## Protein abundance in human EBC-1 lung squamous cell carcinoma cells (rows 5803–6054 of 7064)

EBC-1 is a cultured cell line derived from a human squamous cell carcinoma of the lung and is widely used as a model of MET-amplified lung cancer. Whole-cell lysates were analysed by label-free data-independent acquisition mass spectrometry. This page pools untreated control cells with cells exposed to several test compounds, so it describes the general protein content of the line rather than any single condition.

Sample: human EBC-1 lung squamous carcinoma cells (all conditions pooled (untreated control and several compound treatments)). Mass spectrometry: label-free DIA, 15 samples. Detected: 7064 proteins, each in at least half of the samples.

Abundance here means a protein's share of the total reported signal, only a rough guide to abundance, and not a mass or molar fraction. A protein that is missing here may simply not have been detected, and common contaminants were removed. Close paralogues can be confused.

gene_name	accession	share (ppm)
DNAJC30	Q96LL9	15
MRM2	Q9UI43	15
CDK16	Q00536	15
TXNL4B	Q9NX01	15
NOS3	P29474	14
SIVA1	O15304	14
MAML2	Q8IZL2	14
R3HCC1	Q9Y3T6	14
SDCBP2	Q9H190	14
TMEM160	Q9NX00	14
CUEDC2	Q9H467	14
TBP	P20226	14
KDM4A	O75164	14
KAT8	Q9H7Z6	14
FAM234B	A2RU67	14
PBX2	P40425	14
CBL	P22681	14
MXRA7	P84157	14
RXRA	P19793	14
DPH6	Q7L8W6	14
SMPDL3A	Q92484	14
EIF2D	P41214	14
SEMA7A	O75326	14
CPNE2	Q96FN4	14
RBM45	Q8IUH3	14
RPUSD3	Q6P087	14
UPRT	Q96BW1	14
VPS8	Q8N3P4	14
PHF20L1	A8MW92	14
LTN1	O94822	14
FAM174A	Q8TBP5	14
ZBTB7B	O15156	14
BUB1B	O60566	14
S100A4	P26447	14
SINHCAF	Q9NP50	14
KMT2B	Q9UMN6	14
PCDH1	Q08174	14
CFAP36	Q96G28	14
CEP135	Q66GS9	14
PKP4	Q99569	14
ALS2	Q96Q42	14
SNX30	Q5VWJ9	14
FRK	P42685	14
DENND2B	P78524	14
CBLB	Q13191	14
BCAS3	Q9H6U6	14
ENG	P17813	14
TAF3	Q5VWG9	14
PPM1L	Q5SGD2	14
PLXNA3	P51805	14
AP4M1	O00189	14
ERCC5	P28715	14
RAB12	Q6IQ22	14
TMUB2	Q71RG4	14
CEP97	Q8IW35	14
TRAM2	Q15035	14
ATF7IP	Q6VMQ6	14
NUDT12	Q9BQG2	14
RFT1	Q96AA3	14
KCTD15	Q96SI1	14
BMP2K	Q9NSY1	14
ING2	Q9H160	14
MICAL3	Q7RTP6	14
TAOK2	Q9UL54	14
DNAJC25	Q9H1X3	14
PCLO	Q9Y6V0	14
AKAP10	O43572	14
SLC37A2	Q8TED4	14
AR	P10275	14
RMND1	Q9NWS8	14
MKLN1	Q9UL63	14
MAPK8IP3	Q9UPT6	14
RNF2	Q99496	14
IFIT5	Q13325	14
PLEKHA2	Q9HB19	14
PTAR1	Q7Z6K3	14
FITM2	Q8N6M3	14
SLC38A7	Q9NVC3	14
SGTB	Q96EQ0	14
MRPS24	Q96EL2	14
RCCD1	A6NED2	14
FOXA1	P55317	14
DICER1	Q9UPY3	14
USP19	O94966	14
DUSP22	Q9NRW4	14
CARD10	Q9BWT7	14
HEATR6	Q6AI08	14
ANGEL1	Q9UNK9	14
ISG20L2	Q9H9L3	14
FAM76A	Q8TAV0	14
PTP4A2	Q12974	14
APOBEC3C	Q9NRW3	14
HSPB8	Q9UJY1	14
ARMC5	Q96C12	14
CRACR2A	Q9BSW2	14
RGS10	O43665	14
WASHC2A	Q641Q2	14
INIP	Q9NRY2	14
UNK	Q9C0B0	14
BTD	P43251	14
C2orf76	Q3KRA6	14
RND3	P61587	14
LTBP3	Q9NS15	14
PRCP	P42785	14
MTG2	Q9H4K7	14
VRK2	Q86Y07	14
RNF138	Q8WVD3	14
ZNF592	Q92610	14
PLD2	O14939	14
DHPS	P49366	14
CSRP2	Q16527	14
GTF3C6	Q969F1	14
ZZEF1	O43149	14
ARHGEF28	Q8N1W1	14
SMARCAL1	Q9NZC9	14
TTC14	Q96N46	14
TNRC6B	Q9UPQ9	14
TANK	Q92844	14
RIN2	Q8WYP3	14
CAMLG	P49069	14
MYADM	Q96S97	14
STAMBPL1	Q96FJ0	14
TMEM223	A0PJW6	14
LTO1	Q8WV07	14
AJUBA	Q96IF1	14
JADE1	Q6IE81	14
SLC38A2	Q96QD8	14
GDAP2	Q9NXN4	14
TXNL4A	P83876	14
TRERF1	Q96PN7	14
CHCHD7	Q9BUK0	14
PNISR	Q8TF01	14
SORBS2	O94875	14
ZNF316	A6NFI3	14
MAP2K7	O14733	14
ARRB1	P49407	14
FHIP1A	Q05DH4	14
PANK2	Q9BZ23	14
CHUK	O15111	14
KANSL2	Q9H9L4	13
MPV17L2	Q567V2	13
CEP57	Q86XR8	13
GOLT1B	Q9Y3E0	13
KIFC3	Q9BVG8	13
PLCD3	Q8N3E9	13
NPRL2	Q8WTW4	13
P4HTM	Q9NXG6	13
MTF2	Q9Y483	13
TRIM32	Q13049	13
ZC3H3	Q8IXZ2	13
MTSS2	Q765P7	13
BLOC1S2	Q6QNY1	13
ZNF143	P52747	13
SLC25A32	Q9H2D1	13
RYBP	Q8N488	13
EPHA1	P21709	13
ITM2B	Q9Y287	13
SH2B1	Q9NRF2	13
ATPAF2	Q8N5M1	13
MAGED2	Q9UNF1	13
MAN1A2	O60476	13
BHLHE41	Q9C0J9	13
TNFRSF12A	Q9NP84	13
YPEL5	P62699	13
SPICE1	Q8N0Z3	13
PGPEP1	Q9NXJ5	13
COX16	Q9P0S2	13
GNL3L	Q9NVN8	13
MGLL	Q99685	13
RIN1	Q13671	13
KDM2B	Q8NHM5	13
ANKHD1-EIF4EBP3	H7C0V5	13
ZNF639	Q9UID6	13
MKNK1	Q9BUB5	13
HSPBAP1	Q96EW2	13
PTEN	P60484	13
SLC23A2	Q9UGH3	13
LIN54	Q6MZP7	13
GLUL	P15104	13
RAB2B	Q8WUD1	13
ZNF460	Q14592	13
TCTN3	Q6NUS6	13
ACTMAP	Q5BKX5	13
DMTN	Q08495	13
ELP6	Q0PNE2	13
FHIP2A	Q5W0V3	13
VRK3	Q8IV63	13
MARF1	Q9Y4F3	13
NAT1	P18440	13
MTFMT	Q96DP5	13
SHC1	P29353	13
PHF12	Q96QT6	13
ACBD6	Q9BR61	13
ANO10	Q9NW15	13
SERINC3	Q13530	13
TBC1D8	O95759	13
MYH16	Q9H6N6	13
MCUB	Q9NWR8	13
CLSPN	Q9HAW4	13
ZNF281	Q9Y2X9	13
SMARCAD1	Q9H4L7	13
STK25	O00506	13
TIMM22	Q9Y584	13
RUFY2	Q8WXA3	13
BAK1	Q16611	13
ANXA8	P13928	13
SPC25	Q9HBM1	13
SMAD2	Q15796	13
SCMH1	Q96GD3	13
ZKSCAN4	Q969J2	13
ORC3	Q9UBD5	13
UNC93B1	Q9H1C4	13
GPATCH4	Q5T3I0	13
KLHL7	Q8IXQ5	13
SYNJ2	O15056	13
KNS2	Q7RTQ0	13
CHKB	Q9Y259	13
PTPRS	Q13332	13
MALT1	Q9UDY8	13
DOCK1	Q14185	13
DDX11	Q96FC9	13
XRCC3	O43542	13
AP1G2	O75843	13
RNLS	Q5VYX0	13
WFS1	O76024	13
GGPS1	O95749	13
BCL3	P20749	13
HID1	Q8IV36	13
ERICH1	Q86X53	13
VPS37A	Q8NEZ2	13
SLBP	Q14493	13
GUF1	Q8N442	13
NRCAM	Q92823	13
MED31	Q9Y3C7	13
DNAAF2	Q9NVR5	13
DNAAF3	Q8N9W5	13
DNAL1	Q4LDG9	13
THAP12	O43422	13
CRACDL	Q6NV74	13
CMTR2	Q8IYT2	13
AMZ2	Q86W34	13
ZC3HAV1L	Q96H79	13
USP30	Q70CQ3	13
RILPL1	Q5EBL4	13
ZNF618	Q5T7W0	13
NAA38	Q9BRA0	13
TGFB2	P61812	13
OSMR	Q99650	13
CBX2	Q14781	13
LY6K	Q17RY6	13
ANKRD11	Q6UB99	13
IRS1	P35568	13